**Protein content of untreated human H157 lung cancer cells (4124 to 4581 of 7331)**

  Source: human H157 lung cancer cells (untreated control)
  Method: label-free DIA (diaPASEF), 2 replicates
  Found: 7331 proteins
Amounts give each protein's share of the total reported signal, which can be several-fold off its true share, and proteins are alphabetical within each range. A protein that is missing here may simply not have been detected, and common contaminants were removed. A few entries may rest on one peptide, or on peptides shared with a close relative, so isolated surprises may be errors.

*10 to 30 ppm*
  AAR2 (Protein AAR2 homolog)
  ABCB8 (Mitochondrial potassium channel ATP-binding subunit)
  ABHD16A (Phosphatidylserine lipase ABHD16A)
  ABI2 (Abl interactor 2)
  ABRACL (Costars family protein ABRACL)
  ACSF2 (Medium-chain acyl-CoA ligase ACSF2, mitochondrial)
  ACSS1 (Acetyl-coenzyme A synthetase 2-like, mitochondrial)
  ACTBL2 (Beta-actin-like protein 2)
  AFAP1L2 (Actin filament-associated protein 1-like 2)
  AGO2 (Protein argonaute-2)
  AGPAT3 (1-acyl-sn-glycerol-3-phosphate acyltransferase gamma)
  AKAP8 (A-kinase anchor protein 8)
  AKT3 (RAC-gamma serine/threonine-protein kinase)
  ALKBH2 (DNA oxidative demethylase ALKBH2)
  AMDHD2 (N-acetylglucosamine-6-phosphate deacetylase)
  AMFR (E3 ubiquitin-protein ligase AMFR)
  AMIGO2 (Amphoterin-induced protein 2)
  ANAPC2 (Anaphase-promoting complex subunit 2)
  ANAPC5 (Anaphase-promoting complex subunit 5)
  ANKRD52 (Serine/threonine-protein phosphatase 6 regulatory ankyrin repeat subunit C)
  ANKZF1 (tRNA endonuclease ANKZF1)
  APPL2 (DCC-interacting protein 13-beta)
  ARFGAP2 (ADP-ribosylation factor GTPase-activating protein 2)
  ARFRP1 (ADP-ribosylation factor-related protein 1)
  ARHGAP18 (Rho GTPase-activating protein 18)
  ARHGAP26 (Rho GTPase-activating protein 26)
  ARHGAP35 (Rho GTPase-activating protein 35)
  ARHGEF6 (Rho guanine nucleotide exchange factor 6)
  ASB9 (Ankyrin repeat and SOCS box protein 9)
  ATG13 (Autophagy-related protein 13)
  ATP2B4 (Plasma membrane calcium-transporting ATPase 4)
  ATP9A (Probable phospholipid-transporting ATPase IIA)
  ATRN (Attractin)
  ATRX (Transcriptional regulator ATRX)
  ATXN7L3B (Ataxin-7-like protein 3B)
  B3GALT6 (Beta-1,3-galactosyltransferase 6)
  B3GLCT (Beta-1,3-glucosyltransferase)
  BABAM1 (BRISC and BRCA1-A complex member 1)
  BAD (Bcl2-associated agonist of cell death)
  BAG1 (BAG family molecular chaperone regulator 1)
  BCAP29 (B-cell receptor-associated protein 29)
  BCL9L (B-cell CLL/lymphoma 9-like protein)
  BECN1 (Beclin-1)
  BLOC1S3 (Biogenesis of lysosome-related organelles complex 1 subunit 3)
  BOD1L1 (Biorientation of chromosomes in cell division protein 1-like 1)
  BPGM (Bisphosphoglycerate mutase)
  BRAT1 (Integrator complex assembly factor BRAT1)
  BRCC3 (Lys-63-specific deubiquitinase BRCC36)
  BTN2A1 (Butyrophilin subfamily 2 member A1)
  BUD13 (BUD13 homolog)
  C2CD5 (C2 domain-containing protein 5)
  CBFB (Core-binding factor subunit beta)
  CCDC134 (Coiled-coil domain-containing protein 134)
  CCDC66 (Coiled-coil domain-containing protein 66)
  CCDC86 (Coiled-coil domain-containing protein 86)
  CCDC90B (Coiled-coil domain-containing protein 90B, mitochondrial)
  CCND1 (G1/S-specific cyclin-D1)
  CCNY (Cyclin-Y)
  CD109 (CD109 antigen)
  CD99L2 (CD99 antigen-like protein 2)
  CDC34 (Ubiquitin-conjugating enzyme E2 R1)
  CDK4 (Cyclin-dependent kinase 4)
  CDK6 (Cyclin-dependent kinase 6)
  CDK7 (Cyclin-dependent kinase 7)
  CENPX (Centromere protein X)
  CERT1 (Ceramide transfer protein)
  CHAC2 (Glutathione-specific gamma-glutamylcyclotransferase 2)
  CHCHD6 (MICOS complex subunit MIC25)
  CHD1L (Chromodomain-helicase-DNA-binding protein 1-like)
  CHD2 (Chromodomain-helicase-DNA-binding protein 2)
  CHM (Rab proteins geranylgeranyltransferase component A 1)
  CHUK (Inhibitor of nuclear factor kappa-B kinase subunit alpha)
  CIAO3 (Cytosolic iron-sulfur assembly component 3)
  CLN3 (Battenin)
  CNOT3 (CCR4-NOT transcription complex subunit 3)
  COA4 (Cytochrome c oxidase assembly factor 4 homolog, mitochondrial)
  COQ3 (Ubiquinone biosynthesis O-methyltransferase, mitochondrial)
  COX8A (Cytochrome c oxidase subunit 8A, mitochondrial)
  CRIP2 (Cysteine-rich protein 2)
  CTDP1 (RNA polymerase II subunit A C-terminal domain phosphatase)
  CXADR (Coxsackievirus and adenovirus receptor)
  CYFIP2 (Cytoplasmic FMR1-interacting protein 2)
  CYHR1 (Cysteine and histidine-rich protein 1)
  DDA1 (DET1- and DDB1-associated protein 1)
  DDI2 (Protein DDI1 homolog 2)
  DEGS1 (Sphingolipid delta(4)-desaturase DES1)
  DHODH (Dihydroorotate dehydrogenase (quinone), mitochondrial)
  DHX34 (Probable ATP-dependent RNA helicase DHX34)
  DHX35 (Probable ATP-dependent RNA helicase DHX35)
  DHX8 (ATP-dependent RNA helicase DHX8)
  DMAC2 (Distal membrane-arm assembly complex protein 2)
  DNMT1 (DNA (cytosine-5)-methyltransferase 1)
  DOCK9 (Dedicator of cytokinesis protein 9)
  DPH5 (Diphthine methyl ester synthase)
  DUSP4 (Dual specificity protein phosphatase 4)
  DYNLT3 (Dynein light chain Tctex-type 3)
  ECD (Protein ecdysoneless homolog)
  EDC3 (Enhancer of mRNA-decapping protein 3)
  EDEM3 (ER degradation-enhancing alpha-mannosidase-like protein 3)
  EEFSEC (Selenocysteine-specific elongation factor)
  EHD3 (EH domain-containing protein 3)
  EIF1B (Eukaryotic translation initiation factor 1b)
  ENTPD6 (Ectonucleoside triphosphate diphosphohydrolase 6)
  ERBIN (Erbin)
  ERCC1 (DNA excision repair protein ERCC-1)
  ERCC6L (DNA excision repair protein ERCC-6-like)
  ERI1 (3'-5' exoribonuclease 1)
  ERICH5 (Glutamate-rich protein 5)
  ETFDH (Electron transfer flavoprotein-ubiquinone oxidoreductase, mitochondrial)
  EXOG (Nuclease EXOG, mitochondrial)
  EXTL2 (Exostosin-like 2)
  FAM133B (Protein FAM133B)
  FAM98C (Protein FAM98C)
  FCHO2 (F-BAR domain only protein 2)
  FKBP15 (FK506-binding protein 15)
  FLVCR1 (Choline/ethanolamine transporter FLVCR1)
  FOXRED1 (FAD-dependent oxidoreductase domain-containing protein 1)
  FPGT (Fucose-1-phosphate guanylyltransferase)
  FRMD8 (FERM domain-containing protein 8)
  FYTTD1 (UAP56-interacting factor)
  G6PC3 (Glucose-6-phosphatase 3)
  GABARAPL1 (Gamma-aminobutyric acid receptor-associated protein-like 1)
  GABRB3 (Gamma-aminobutyric acid receptor subunit beta-3)
  GATM (Glycine amidinotransferase, mitochondrial)
  GCC1 (GRIP and coiled-coil domain-containing protein 1)
  GCC2 (GRIP and coiled-coil domain-containing protein 2)
  GGA1 (ADP-ribosylation factor-binding protein GGA1)
  GINM1 (Glycoprotein integral membrane protein 1)
  GINS2 (DNA replication complex GINS protein PSF2)
  GLCE (D-glucuronyl C5-epimerase)
  GLDC (Glycine dehydrogenase (decarboxylating), mitochondrial)
  GLMP (Glycosylated lysosomal membrane protein)
  GM2A (Ganglioside GM2 activator)
  GNPTG (N-acetylglucosamine-1-phosphotransferase subunit gamma)
  GOLPH3L (Golgi phosphoprotein 3-like)
  GPAT4 (Glycerol-3-phosphate acyltransferase 4)
  GPATCH1 (G patch domain-containing protein 1)
  GPATCH4 (G patch domain-containing protein 4)
  GPC1 (Glypican-1)
  GPX2 (Glutathione peroxidase 2)
  GPX4 (Phospholipid hydroperoxide glutathione peroxidase GPX4)
  GSK3B (Glycogen synthase kinase-3 beta)
  GTF3C6 (General transcription factor 3C polypeptide 6)
  GTPBP1 (GTP-binding protein 1)
  HABP4 (Intracellular hyaluronan-binding protein 4)
  HAUS5 (HAUS augmin-like complex subunit 5)
  HEATR5A (HEAT repeat-containing protein 5A)
  HIGD2A (HIG1 domain family member 2A, mitochondrial)
  HMGA2 (High mobility group protein HMGI-C)
  HOOK3 (Protein Hook homolog 3)
  HPF1 (Histone PARylation factor 1)
  HSF1 (Heat shock factor protein 1)
  HYCC1 (Hyccin)
  IBTK (Inhibitor of Bruton tyrosine kinase)
  IFRD1 (Interferon-related developmental regulator 1)
  IL6ST (Interleukin-6 receptor subunit beta)
  INA (Alpha-internexin)
  INTS2 (Integrator complex subunit 2)
  INTS6 (Integrator complex subunit 6)
  IPO8 (Importin-8)
  ITFG1 (T-cell immunomodulatory protein)
  ITSN2 (Intersectin-2)
  JUNB (Transcription factor JunB)
  JUND (Transcription factor JunD)
  KANK2 (KN motif and ankyrin repeat domain-containing protein 2)
  KDM5C (Lysine-specific demethylase 5C)
  KIDINS220 (Kinase D-interacting substrate of 220 kDa)
  KIF3B (Kinesin-like protein KIF3B)
  KIN (DNA/RNA-binding protein KIN17)
  KIRREL1 (Kin of IRRE-like protein 1)
  LANCL2 (LanC-like protein 2)
  LGALSL (Galectin-related protein)
  LLGL1 (Lethal(2) giant larvae protein homolog 1)
  LMBR1 (Limb region 1 protein homolog)
  LMO7 (LIM domain only protein 7)
  LPCAT2 (Lysophosphatidylcholine acyltransferase 2)
  LRCH1 (Leucine-rich repeat and calponin homology domain-containing protein 1)
  LRWD1 (Leucine-rich repeat and WD repeat-containing protein 1)
  LTN1 (E3 ubiquitin-protein ligase listerin)
  MAEA (E3 ubiquitin-protein transferase MAEA)
  MAP7D1 (MAP7 domain-containing protein 1)
  MAPK4 (Mitogen-activated protein kinase 4)
  MAPK8IP3 (C-Jun-amino-terminal kinase-interacting protein 3)
  MAPKAPK2 (MAP kinase-activated protein kinase 2)
  MBD3 (Methyl-CpG-binding domain protein 3)
  MCM3AP (Germinal-center associated nuclear protein)
  MED1 (Mediator of RNA polymerase II transcription subunit 1)
  MED14 (Mediator of RNA polymerase II transcription subunit 14)
  MED15 (Mediator of RNA polymerase II transcription subunit 15)
  MED16 (Mediator of RNA polymerase II transcription subunit 16)
  MED17 (Mediator of RNA polymerase II transcription subunit 17)
  MED20 (Mediator of RNA polymerase II transcription subunit 20)
  MED23 (Mediator of RNA polymerase II transcription subunit 23)
  MEF2D (Myocyte-specific enhancer factor 2D)
  MEN1 (Menin)
  METTL1 (tRNA (guanine-N(7)-)-methyltransferase)
  MFN1 (Mitofusin-1)
  MFN2 (Mitofusin-2)
  MFSD3 (Major facilitator superfamily domain-containing protein 3)
  MGLL (Monoglyceride lipase)
  MICU2 (Calcium uptake protein 2, mitochondrial)
  MIEF1 (Mitochondrial ribosome and complex I assembly factor AltMIEF1)
  MIOS (GATOR2 complex protein MIOS)
  MIS12 (Protein MIS12 homolog)
  MKI67 (Proliferation marker protein Ki-67)
  MMP24OS (Protein MMP24OS)
  MOCOS (Molybdenum cofactor sulfurase)
  MORC2 (ATPase MORC2)
  MPC2 (Mitochondrial pyruvate carrier 2)
  MPDZ (Multiple PDZ domain protein)
  MRPL28 (Large ribosomal subunit protein bL28m)
  MRPL30 (Large ribosomal subunit protein uL30m)
  MRPL42 (Large ribosomal subunit protein mL42)
  MRPS14 (Small ribosomal subunit protein uS14m)
  MRPS21 (Small ribosomal subunit protein bS21m)
  MTMR14 (Phosphatidylinositol-3,5-bisphosphate 3-phosphatase MTMR14)
  MYL6B (Myosin light chain 6B)
  MYO19 (Unconventional myosin-XIX)
  MYO5A (Unconventional myosin-Va)
  MYO9B (Unconventional myosin-IXb)
  MZT1 (Mitotic-spindle organizing protein 1)
  NAV2 (Neuron navigator 2)
  NCDN (Neurochondrin)
  NDC1 (Nucleoporin NDC1)
  NEBL (Nebulette)
  NEK7 (Serine/threonine-protein kinase Nek7)
  NF1 (Neurofibromin)
  NKAP (NF-kappa-B-activating protein)
  NKIRAS2 (NF-kappa-B inhibitor-interacting Ras-like protein 2)
  NME7 (Nucleoside diphosphate kinase homolog 7)
  NOM1 (Nucleolar MIF4G domain-containing protein 1)
  NR2C2AP (Nuclear receptor 2C2-associated protein)
  NSMCE3 (Non-structural maintenance of chromosomes element 3 homolog)
  NT5C (5'(3')-deoxyribonucleotidase, cytosolic type)
  NUDT14 (Uridine diphosphate glucose pyrophosphatase NUDT14)
  NVL (Nuclear valosin-containing protein-like)
  OARD1 (ADP-ribose glycohydrolase OARD1)
  OGFOD1 (Prolyl 3-hydroxylase OGFOD1)
  ORC2 (Origin recognition complex subunit 2)
  ORC4 (Origin recognition complex subunit 4)
  OSBPL8 (Oxysterol-binding protein-related protein 8)
  OTUD7B (OTU domain-containing protein 7B)
  P3H1 (Prolyl 3-hydroxylase 1)
  PAFAH2 (Platelet-activating factor acetylhydrolase 2, cytoplasmic)
  PALM2AKAP2 (PALM2-AKAP2 fusion protein)
  PALS1 (Protein PALS1)
  PCID2 (PCI domain-containing protein 2)
  PCYOX1L (Prenylcysteine oxidase 1-like)
  PCYT2 (Ethanolamine-phosphate cytidylyltransferase)
  PDS5B (Sister chromatid cohesion protein PDS5 homolog B)
  PEX1 (Peroxisomal ATPase PEX1)
  PEX6 (Peroxisomal ATPase PEX6)
  PFN3 (Profilin-3)
  PHF14 (PHD finger protein 14)
  PHKA1 (Phosphorylase b kinase regulatory subunit alpha, skeletal muscle isoform)
  PHYH (Phytanoyl-CoA dioxygenase, peroxisomal)
  PIPSL (Putative PIP5K1A and PSMD4-like protein)
  PLAU (Urokinase-type plasminogen activator)
  PLCB4 (1-phosphatidylinositol 4,5-bisphosphate phosphodiesterase beta-4)
  PLCD3 (1-phosphatidylinositol 4,5-bisphosphate phosphodiesterase delta-3)
  PLD2 (Phospholipase D2)
  PLEKHA1 (Pleckstrin homology domain-containing family A member 1)
  PLEKHF2 (Pleckstrin homology domain-containing family F member 2)
  PLPP1 (Phospholipid phosphatase 1)
  PMEPA1 (Protein TMEPAI)
  POF1B (Protein POF1B)
  POFUT2 (GDP-fucose protein O-fucosyltransferase 2)
  POLD2 (DNA polymerase delta subunit 2)
  POLR2M (DNA-directed RNA polymerase II subunit GRINL1A, isoforms 4/5)
  POLR3A (DNA-directed RNA polymerase III subunit RPC1)
  POLR3B (DNA-directed RNA polymerase III subunit RPC2)
  POLR3C (DNA-directed RNA polymerase III subunit RPC3)
  POLR3F (DNA-directed RNA polymerase III subunit RPC6)
  PPCDC (Phosphopantothenoylcysteine decarboxylase)
  PPIC (Peptidyl-prolyl cis-trans isomerase C)
  PPIL3 (Peptidyl-prolyl cis-trans isomerase-like 3)
  PPIP5K2 (Inositol hexakisphosphate and diphosphoinositol-pentakisphosphate kinase 2)
  PPP1R2 (Protein phosphatase inhibitor 2)
  PPP1R9A (Neurabin-1)
  PREPL (Prolyl endopeptidase-like)
  PRIM1 (DNA primase small subunit)
  PRKRA (Interferon-inducible double-stranded RNA-dependent protein kinase activator A)
  PRORP (Mitochondrial ribonuclease P catalytic subunit)
  PRR15 (Proline-rich protein 15)
  PRRC2A (Protein PRRC2A)
  PSMB9 (Proteasome subunit beta type-9)
  PTCD1 (Pentatricopeptide repeat-containing protein 1, mitochondrial)
  PTPN9 (Tyrosine-protein phosphatase non-receptor type 9)
  PTPRF (Receptor-type tyrosine-protein phosphatase F)
  PTPRM (Receptor-type tyrosine-protein phosphatase mu)
  PTRH1 (Peptidyl-tRNA hydrolase)
  PXMP2 (Peroxisomal membrane protein 2)
  QRICH1 (Transcriptional regulator QRICH1)
  R3HCC1 (R3H and coiled-coil domain-containing protein 1)
  RAB11FIP5 (Rab11 family-interacting protein 5)
  RAB12 (Ras-related protein Rab-12)
  RAB30 (Ras-related protein Rab-30)
  RAB39B (Ras-related protein Rab-39B)
  RABAC1 (Prenylated Rab acceptor protein 1)
  RABEP2 (Rab GTPase-binding effector protein 2)
  RACGAP1 (Rac GTPase-activating protein 1)
  RALGAPB (Ral GTPase-activating protein subunit beta)
  RANBP10 (Ran-binding protein 10)
  RAPGEF6 (Rap guanine nucleotide exchange factor 6)
  RARS2 (Probable arginine--tRNA ligase, mitochondrial)
  RBBP9 (Serine hydrolase RBBP9)
  RBM19 (Probable RNA-binding protein 19)
  RBM24 (RNA-binding protein 24)
  RBM26 (RNA-binding protein 26)
  RBM3 (RNA-binding protein 3)
  RBM33 (RNA-binding protein 33)
  RBM5 (RNA-binding protein 5)
  RBMS2 (RNA-binding motif, single-stranded-interacting protein 2)
  RCC1L (RCC1-like G exchanging factor-like protein)
  RCOR1 (REST corepressor 1)
  RHBDD2 (Rhomboid domain-containing protein 2)
  RHBDF2 (Inactive rhomboid protein 2)
  RHPN2 (Rhophilin-2)
  RIOK2 (Serine/threonine-protein kinase RIO2)
  RIPK2 (Receptor-interacting serine/threonine-protein kinase 2)
  RLIG1 (RNA ligase 1)
  RMND1 (Required for meiotic nuclear division protein 1 homolog)
  RNASEH1 (Ribonuclease H1)
  RNASEH2A (Ribonuclease H2 subunit A)
  RNF113A (E3 ubiquitin-protein ligase RNF113A)
  RNF2 (E3 ubiquitin-protein ligase RING2)
  RNF40 (E3 ubiquitin-protein ligase BRE1B)
  ROCK1 (Rho-associated protein kinase 1)
  RPAIN (RPA-interacting protein)
  RPP38 (Ribonuclease P protein subunit p38)
  RPRD2 (Regulation of nuclear pre-mRNA domain-containing protein 2)
  RPUSD3 (Mitochondrial mRNA pseudouridine synthase RPUSD3)
  RRAS2 (Ras-related protein R-Ras2)
  RRP36 (Ribosomal RNA processing protein 36 homolog)
  RSRC2 (Arginine/serine-rich coiled-coil protein 2)
  SCAF8 (SR-related and CTD-associated factor 8)
  SCRN3 (Secernin-3)
  SCYL1 (N-terminal kinase-like protein)
  SDF2 (Stromal cell-derived factor 2)
  SELENOT (Thioredoxin reductase-like selenoprotein T)
  SERPINB8 (Serpin B8)
  SERPINE2 (Glia-derived nexin)
  SERPINI1 (Neuroserpin)
  SESN2 (Sestrin-2)
  SFT2D2 (Vesicle transport protein SFT2B)
  SIL1 (Nucleotide exchange factor SIL1)
  SIRT5 (NAD-dependent protein deacylase sirtuin-5, mitochondrial)
  SLC11A2 (Natural resistance-associated macrophage protein 2)
  SLC12A4 (Solute carrier family 12 member 4)
  SLC12A9 (Solute carrier family 12 member 9)
  SLC16A13 (Monocarboxylate transporter 13)
  SLC23A2 (Solute carrier family 23 member 2)
  SLC25A15 (Mitochondrial ornithine transporter 1)
  SLC29A1 (Equilibrative nucleoside transporter 1)
  SLC30A5 (Proton-coupled zinc antiporter SLC30A5)
  SLC30A6 (Zinc transporter 6)
  SLC39A10 (Zinc transporter ZIP10)
  SLC41A3 (Solute carrier family 41 member 3)
  SMARCD1 (SWI/SNF-related matrix-associated actin-dependent regulator of chromatin subfamily D member 1)
  SMARCD2 (SWI/SNF-related matrix-associated actin-dependent regulator of chromatin subfamily D member 2)
  SMG1 (Serine/threonine-protein kinase SMG1)
  SMG6 (Telomerase-binding protein EST1A)
  SMG9 (Nonsense-mediated mRNA decay factor SMG9)
  SMIM15 (Small integral membrane protein 15)
  SMIM7 (Small integral membrane protein 7)
  SNIP1 (Smad nuclear-interacting protein 1)
  SNX7 (Sorting nexin-7)
  SOCS6 (Suppressor of cytokine signaling 6)
  SP100 (Nuclear autoantigen Sp-100)
  SPAST (Spastin)
  SPIN1 (Spindlin-1)
  SPP1 (Osteopontin)
  SRGAP2 (SLIT-ROBO Rho GTPase-activating protein 2)
  STAB2 (Stabilin-2)
  STAT6 (Signal transducer and activator of transcription 6)
  STK10 (Serine/threonine-protein kinase 10)
  STX18 (Syntaxin-18)
  SUN1 (SUN domain-containing protein 1)
  SYF2 (Pre-mRNA-splicing factor SYF2)
  SYT1 (Synaptotagmin-1)
  TAB1 (TGF-beta-activated kinase 1 and MAP3K7-binding protein 1)
  TARBP1 (tRNA (guanosine(18)-2'-O)-methyltransferase TARBP1)
  TBC1D2B (TBC1 domain family member 2B)
  TCHH (Trichohyalin)
  TCP11L1 (T-complex protein 11-like protein 1)
  TEAD1 (Transcriptional enhancer factor TEF-1)
  TGFBRAP1 (Transforming growth factor-beta receptor-associated protein 1)
  THTPA (Thiamine-triphosphatase)
  TIMMDC1 (Complex I assembly factor TIMMDC1, mitochondrial)
  TIMP1 (Metalloproteinase inhibitor 1)
  TLCD3A (TLC domain-containing protein 3A)
  TMED8 (Protein TMED8)
  TMEM128 (Transmembrane protein 128)
  TMEM181 (Transmembrane protein 181)
  TMEM19 (Transmembrane protein 19)
  TMEM50A (Transmembrane protein 50A)
  TMLHE (Trimethyllysine dioxygenase, mitochondrial)
  TNFRSF10D (Tumor necrosis factor receptor superfamily member 10D)
  TNS4 (Tensin-4)
  TOMM7 (Mitochondrial import receptor subunit TOM7 homolog)
  TRAM2 (Translocating chain-associated membrane protein 2)
  TRAPPC12 (Trafficking protein particle complex subunit 12)
  TRAPPC8 (Trafficking protein particle complex subunit 8)
  TRIM13 (E3 ubiquitin-protein ligase TRIM13)
  TRIM26 (Tripartite motif-containing protein 26)
  TRIM27 (Zinc finger protein RFP)
  TRIM3 (Tripartite motif-containing protein 3)
  TRIM5 (Tripartite motif-containing protein 5)
  TRIP11 (Thyroid receptor-interacting protein 11)
  TRIP4 (Activating signal cointegrator 1)
  TRMT1 (tRNA (guanine(26)-N(2))-dimethyltransferase)
  TRMT11 (tRNA (guanine(10)-N(2))-methyltransferase TRMT11)
  TRUB2 (Pseudouridylate synthase TRUB2, mitochondrial)
  TSC2 (Tuberin)
  TSEN34 (tRNA-splicing endonuclease subunit Sen34)
  TTC27 (Tetratricopeptide repeat protein 27)
  TTC5 (Tetratricopeptide repeat protein 5)
  TUBGCP3 (Gamma-tubulin complex component 3)
  TXNL4B (Thioredoxin-like protein 4B)
  TYW5 (tRNA wybutosine-synthesizing protein 5)
  UACA (Uveal autoantigen with coiled-coil domains and ankyrin repeats)
  UBAC1 (Ubiquitin-associated domain-containing protein 1)
  UBE2J1 (Ubiquitin-conjugating enzyme E2 J1)
  UBE2L6 (Ubiquitin/ISG15-conjugating enzyme E2 L6)
  UBE2S (Ubiquitin-conjugating enzyme E2 S)
  UBE3C (Ubiquitin-protein ligase E3C)
  UBE4B (Ubiquitin conjugation factor E4 B)
  UBTD1 (Ubiquitin domain-containing protein 1)
  UBXN7 (UBX domain-containing protein 7)
  UPF2 (Regulator of nonsense transcripts 2)
  UPF3B (Regulator of nonsense transcripts 3B)
  UQCC4 (Ubiquinol-cytochrome c reductase complex assembly factor 4)
  USE1 (Vesicle transport protein USE1)
  USF2 (Upstream stimulatory factor 2)
  USP19 (Ubiquitin carboxyl-terminal hydrolase 19)
  USP28 (Ubiquitin carboxyl-terminal hydrolase 28)
  USP3 (Ubiquitin carboxyl-terminal hydrolase 3)
  USP46 (Ubiquitin carboxyl-terminal hydrolase 46)
  VPS37B (Vacuolar protein sorting-associated protein 37B)
  VPS41 (Vacuolar protein sorting-associated protein 41 homolog)
  VPS50 (Syndetin)
  VPS51 (Vacuolar protein sorting-associated protein 51 homolog)
  VPS52 (Vacuolar protein sorting-associated protein 52 homolog)
  WASHC2A (WASH complex subunit 2A)
  WDR13 (WD repeat-containing protein 13)
  WDR73 (Integrator complex assembly factor WDR73)
  WDSUB1 (WD repeat, SAM and U-box domain-containing protein 1)
  WIPI2 (WD repeat domain phosphoinositide-interacting protein 2)
  WTAP (Pre-mRNA-splicing regulator WTAP)
  XIAP (E3 ubiquitin-protein ligase XIAP)
  YAP1 (Transcriptional coactivator YAP1)
  ZC3HAV1L (Zinc finger CCCH-type antiviral protein 1-like)
  ZCCHC3 (Zinc finger CCHC domain-containing protein 3)
  ZDHHC5 (Palmitoyltransferase ZDHHC5)
  ZFYVE16 (Zinc finger FYVE domain-containing protein 16)
  ZNF428 (Zinc finger protein 428)
  ZNG1A (Zinc-regulated GTPase metalloprotein activator 1A)
  ZWILCH (Protein zwilch homolog)